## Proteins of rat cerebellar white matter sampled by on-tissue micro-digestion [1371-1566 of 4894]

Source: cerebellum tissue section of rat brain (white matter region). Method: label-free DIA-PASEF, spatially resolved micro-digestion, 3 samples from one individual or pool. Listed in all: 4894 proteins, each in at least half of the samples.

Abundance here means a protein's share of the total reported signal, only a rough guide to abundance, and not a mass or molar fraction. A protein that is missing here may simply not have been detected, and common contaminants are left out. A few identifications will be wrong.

{"rank": 1371, "gene": "Tpt1", "share (ppm)": 76}
{"rank": 1372, "gene": "Gnl1", "share (ppm)": 76}
{"rank": 1373, "gene": "Lrrc47", "share (ppm)": 76}
{"rank": 1374, "gene": "Nucb1", "share (ppm)": 76}
{"rank": 1375, "gene": "Fnbp1", "share (ppm)": 76}
{"rank": 1376, "gene": "Dagla", "share (ppm)": 76}
{"rank": 1377, "gene": "Lpgat1", "share (ppm)": 76}
{"rank": 1378, "gene": "Tln1", "share (ppm)": 76}
{"rank": 1379, "gene": "Camkk1", "share (ppm)": 75}
{"rank": 1380, "gene": "Nbea", "share (ppm)": 75}
{"rank": 1381, "gene": "Nlgn3", "share (ppm)": 75}
{"rank": 1382, "gene": "Sh3bgrl", "share (ppm)": 75}
{"rank": 1383, "gene": "Arl6ip5", "share (ppm)": 75}
{"rank": 1384, "gene": "Rab5c", "share (ppm)": 75}
{"rank": 1385, "gene": "Glrx", "share (ppm)": 75}
{"rank": 1386, "gene": "Tfam", "share (ppm)": 74}
{"rank": 1387, "gene": "Nlgn2", "share (ppm)": 74}
{"rank": 1388, "gene": "Tpd52l2", "share (ppm)": 74}
{"rank": 1389, "gene": "Uggt1", "share (ppm)": 74}
{"rank": 1390, "gene": "Vps36", "share (ppm)": 74}
{"rank": 1391, "gene": "Chp1", "share (ppm)": 74}
{"rank": 1392, "gene": "Smap2", "share (ppm)": 74}
{"rank": 1393, "gene": "Chmp5", "share (ppm)": 74}
{"rank": 1394, "gene": "Mpc2", "share (ppm)": 74}
{"rank": 1395, "gene": "Elavl3", "share (ppm)": 74}
{"rank": 1396, "gene": "Stoml2", "share (ppm)": 74}
{"rank": 1397, "gene": "Clu", "share (ppm)": 74}
{"rank": 1398, "gene": "Cbr1l3", "share (ppm)": 74}
{"rank": 1399, "gene": "Serpinb9", "share (ppm)": 74}
{"rank": 1400, "gene": "Sgpl1", "share (ppm)": 73}
{"rank": 1401, "gene": "Farsb", "share (ppm)": 73}
{"rank": 1402, "gene": "Slc7a5", "share (ppm)": 73}
{"rank": 1403, "gene": "Cops5", "share (ppm)": 73}
{"rank": 1404, "gene": "Aldh18a1", "share (ppm)": 73}
{"rank": 1405, "gene": "Plcl1", "share (ppm)": 73}
{"rank": 1406, "gene": "Pon2", "share (ppm)": 73}
{"rank": 1407, "gene": "Stx7", "share (ppm)": 73}
{"rank": 1408, "gene": "Wnk1", "share (ppm)": 73}
{"rank": 1409, "gene": "Tbc1d24", "share (ppm)": 73}
{"rank": 1410, "gene": "Tnik", "share (ppm)": 73}
{"rank": 1411, "gene": "Clk2", "share (ppm)": 73}
{"rank": 1412, "gene": "Snx5", "share (ppm)": 73}
{"rank": 1413, "gene": "Myo18a", "share (ppm)": 73}
{"rank": 1414, "gene": "Inpp5j", "share (ppm)": 72}
{"rank": 1415, "gene": "Bag6", "share (ppm)": 72}
{"rank": 1416, "gene": "Rpl36", "share (ppm)": 72}
{"rank": 1417, "gene": "Wipf2", "share (ppm)": 72}
{"rank": 1418, "gene": "Abhd11", "share (ppm)": 72}
{"rank": 1419, "gene": "Pafah1b3", "share (ppm)": 72}
{"rank": 1420, "gene": "rCG_62637", "share (ppm)": 72}
{"rank": 1421, "gene": "Rpl35", "share (ppm)": 72}
{"rank": 1422, "gene": "Eif1", "share (ppm)": 72}
{"rank": 1423, "gene": "Stxbp5", "share (ppm)": 72}
{"rank": 1424, "gene": "Thtpa", "share (ppm)": 72}
{"rank": 1425, "gene": "Gas7", "share (ppm)": 72}
{"rank": 1426, "gene": "Gfm1", "share (ppm)": 72}
{"rank": 1427, "gene": "Nherf2", "share (ppm)": 72}
{"rank": 1428, "gene": "Cdh2", "share (ppm)": 72}
{"rank": 1429, "gene": "Lamtor1", "share (ppm)": 71}
{"rank": 1430, "gene": "Gpd2", "share (ppm)": 71}
{"rank": 1431, "gene": "Kif13b", "share (ppm)": 71}
{"rank": 1432, "gene": "Ccdc93", "share (ppm)": 71}
{"rank": 1433, "gene": "Adissp", "share (ppm)": 71}
{"rank": 1434, "gene": "Clic4", "share (ppm)": 71}
{"rank": 1435, "gene": "Arhgap26", "share (ppm)": 71}
{"rank": 1436, "gene": "Api5", "share (ppm)": 70}
{"rank": 1437, "gene": "Kcnab2", "share (ppm)": 70}
{"rank": 1438, "gene": "Strn", "share (ppm)": 70}
{"rank": 1439, "gene": "Prpf8", "share (ppm)": 70}
{"rank": 1440, "gene": "Ppp2r5e", "share (ppm)": 70}
{"rank": 1441, "gene": "Brsk2", "share (ppm)": 70}
{"rank": 1442, "gene": "Psmb1", "share (ppm)": 70}
{"rank": 1443, "gene": "Rab11fip5", "share (ppm)": 70}
{"rank": 1444, "gene": "Por", "share (ppm)": 70}
{"rank": 1445, "gene": "Snx6", "share (ppm)": 70}
{"rank": 1446, "gene": "Sec14l2", "share (ppm)": 70}
{"rank": 1447, "gene": "Psph", "share (ppm)": 70}
{"rank": 1448, "gene": "Rtca", "share (ppm)": 70}
{"rank": 1449, "gene": "Cul1", "share (ppm)": 70}
{"rank": 1450, "gene": "Ostf1", "share (ppm)": 70}
{"rank": 1451, "gene": "Nos1", "share (ppm)": 70}
{"rank": 1452, "gene": "Arf6", "share (ppm)": 69}
{"rank": 1453, "gene": "Psmb4", "share (ppm)": 69}
{"rank": 1454, "gene": "Arcn1", "share (ppm)": 69}
{"rank": 1455, "gene": "Tmem65", "share (ppm)": 69}
{"rank": 1456, "gene": "Srrm2", "share (ppm)": 69}
{"rank": 1457, "gene": "Sgtb", "share (ppm)": 69}
{"rank": 1458, "gene": "Prkra", "share (ppm)": 69}
{"rank": 1459, "gene": "Fgb", "share (ppm)": 69}
{"rank": 1460, "gene": "Scfd1", "share (ppm)": 69}
{"rank": 1461, "gene": "Iscu", "share (ppm)": 69}
{"rank": 1462, "gene": "Dynlrb1", "share (ppm)": 69}
{"rank": 1463, "gene": "Kcnd2", "share (ppm)": 69}
{"rank": 1464, "gene": "Ctsd", "share (ppm)": 69}
{"rank": 1465, "gene": "Ist1", "share (ppm)": 68}
{"rank": 1466, "gene": "Agpat4", "share (ppm)": 68}
{"rank": 1467, "gene": "Pithd1", "share (ppm)": 68}
{"rank": 1468, "gene": "Cbr3", "share (ppm)": 68}
{"rank": 1469, "gene": "Gjb1", "share (ppm)": 68}
{"rank": 1470, "gene": "Ykt6", "share (ppm)": 68}
{"rank": 1471, "gene": "Mapk8ip3", "share (ppm)": 68}
{"rank": 1472, "gene": "Ndufs8", "share (ppm)": 68}
{"rank": 1473, "gene": "Rbm39", "share (ppm)": 68}
{"rank": 1474, "gene": "Kcna1", "share (ppm)": 68}
{"rank": 1475, "gene": "H1-1", "share (ppm)": 68}
{"rank": 1476, "gene": "S1pr5", "share (ppm)": 68}
{"rank": 1477, "gene": "Epn1", "share (ppm)": 68}
{"rank": 1478, "gene": "Coro7", "share (ppm)": 67}
{"rank": 1479, "gene": "Lamb2", "share (ppm)": 67}
{"rank": 1480, "gene": "Sema7a", "share (ppm)": 67}
{"rank": 1481, "gene": "Bdh1", "share (ppm)": 67}
{"rank": 1482, "gene": "Cacybp", "share (ppm)": 67}
{"rank": 1483, "gene": "Nceh1", "share (ppm)": 67}
{"rank": 1484, "gene": "Cat", "share (ppm)": 67}
{"rank": 1485, "gene": "Hmgb3", "share (ppm)": 67}
{"rank": 1486, "gene": "Eif3a", "share (ppm)": 67}
{"rank": 1487, "gene": "Arrb1", "share (ppm)": 67}
{"rank": 1488, "gene": "Cep76", "share (ppm)": 66}
{"rank": 1489, "gene": "Gmppb", "share (ppm)": 66}
{"rank": 1490, "gene": "Ufd1", "share (ppm)": 66}
{"rank": 1491, "gene": "Lcp1", "share (ppm)": 66}
{"rank": 1492, "gene": "Unc13a", "share (ppm)": 66}
{"rank": 1493, "gene": "Gng13", "share (ppm)": 66}
{"rank": 1494, "gene": "Hmox2", "share (ppm)": 66}
{"rank": 1495, "gene": "Ap1g1", "share (ppm)": 66}
{"rank": 1496, "gene": "Copg2", "share (ppm)": 66}
{"rank": 1497, "gene": "Sdc4", "share (ppm)": 66}
{"rank": 1498, "gene": "Hnrnph3", "share (ppm)": 66}
{"rank": 1499, "gene": "Anxa11", "share (ppm)": 66}
{"rank": 1500, "gene": "Arhgef7", "share (ppm)": 66}
{"rank": 1501, "gene": "Anxa4", "share (ppm)": 66}
{"rank": 1502, "gene": "Abce1", "share (ppm)": 66}
{"rank": 1503, "gene": "Prodh", "share (ppm)": 65}
{"rank": 1504, "gene": "Slc7a14", "share (ppm)": 65}
{"rank": 1505, "gene": "Cnpy3", "share (ppm)": 65}
{"rank": 1506, "gene": "Gabra6", "share (ppm)": 65}
{"rank": 1507, "gene": "Rpl10a", "share (ppm)": 65}
{"rank": 1508, "gene": "Gabarapl2", "share (ppm)": 65}
{"rank": 1509, "gene": "Gps1", "share (ppm)": 65}
{"rank": 1510, "gene": "Nudt5", "share (ppm)": 65}
{"rank": 1511, "gene": "Mlc1", "share (ppm)": 65}
{"rank": 1512, "gene": "Uba3", "share (ppm)": 65}
{"rank": 1513, "gene": "Acss2", "share (ppm)": 65}
{"rank": 1514, "gene": "Mcu", "share (ppm)": 65}
{"rank": 1515, "gene": "Rras2", "share (ppm)": 65}
{"rank": 1516, "gene": "Mapk10", "share (ppm)": 65}
{"rank": 1517, "gene": "Kpna3", "share (ppm)": 65}
{"rank": 1518, "gene": "Sms", "share (ppm)": 65}
{"rank": 1519, "gene": "Tagln2", "share (ppm)": 65}
{"rank": 1520, "gene": "Mecp2", "share (ppm)": 65}
{"rank": 1521, "gene": "Baiap2", "share (ppm)": 65}
{"rank": 1522, "gene": "Vps11", "share (ppm)": 64}
{"rank": 1523, "gene": "Prepl", "share (ppm)": 64}
{"rank": 1524, "gene": "Bphl", "share (ppm)": 64}
{"rank": 1525, "gene": "Apmap", "share (ppm)": 64}
{"rank": 1526, "gene": "Tnpo1", "share (ppm)": 64}
{"rank": 1527, "gene": "Ufc1", "share (ppm)": 64}
{"rank": 1528, "gene": "Fkbp1a", "share (ppm)": 64}
{"rank": 1529, "gene": "Acp6", "share (ppm)": 64}
{"rank": 1530, "gene": "Snta1", "share (ppm)": 64}
{"rank": 1531, "gene": "Alg2", "share (ppm)": 64}
{"rank": 1532, "gene": "Anp32b", "share (ppm)": 64}
{"rank": 1533, "gene": "Rogdi", "share (ppm)": 64}
{"rank": 1534, "gene": "Phactr1", "share (ppm)": 64}
{"rank": 1535, "gene": "Vwa8", "share (ppm)": 63}
{"rank": 1536, "gene": "Gabra1", "share (ppm)": 63}
{"rank": 1537, "gene": "Cul4b", "share (ppm)": 63}
{"rank": 1538, "gene": "Timm22", "share (ppm)": 63}
{"rank": 1539, "gene": "Carmil2", "share (ppm)": 63}
{"rank": 1540, "gene": "Rrbp1", "share (ppm)": 63}
{"rank": 1541, "gene": "Ech1", "share (ppm)": 63}
{"rank": 1542, "gene": "Psap", "share (ppm)": 63}
{"rank": 1543, "gene": "Pdia4", "share (ppm)": 63}
{"rank": 1544, "gene": "Ndufs5", "share (ppm)": 63}
{"rank": 1545, "gene": "Exoc7", "share (ppm)": 63}
{"rank": 1546, "gene": "Septin6", "share (ppm)": 63}
{"rank": 1547, "gene": "Rpl26", "share (ppm)": 63}
{"rank": 1548, "gene": "Cask", "share (ppm)": 62}
{"rank": 1549, "gene": "Relch", "share (ppm)": 62}
{"rank": 1550, "gene": "Dbndd2", "share (ppm)": 62}
{"rank": 1551, "gene": "Tmem263", "share (ppm)": 62}
{"rank": 1552, "gene": "Plxnb1", "share (ppm)": 62}
{"rank": 1553, "gene": "Fermt2", "share (ppm)": 62}
{"rank": 1554, "gene": "Sptbn4", "share (ppm)": 62}
{"rank": 1555, "gene": "Asns", "share (ppm)": 62}
{"rank": 1556, "gene": "Appl1", "share (ppm)": 62}
{"rank": 1557, "gene": "Puf60", "share (ppm)": 62}
{"rank": 1558, "gene": "Pmm2", "share (ppm)": 62}
{"rank": 1559, "gene": "Dhrs7", "share (ppm)": 62}
{"rank": 1560, "gene": "Golga7", "share (ppm)": 62}
{"rank": 1561, "gene": "Srgap3", "share (ppm)": 62}
{"rank": 1562, "gene": "Ppfia3", "share (ppm)": 62}
{"rank": 1563, "gene": "Anxa2", "share (ppm)": 62}
{"rank": 1564, "gene": "Mvd", "share (ppm)": 61}
{"rank": 1565, "gene": "Tom1", "share (ppm)": 61}
{"rank": 1566, "gene": "Cntn2", "share (ppm)": 61}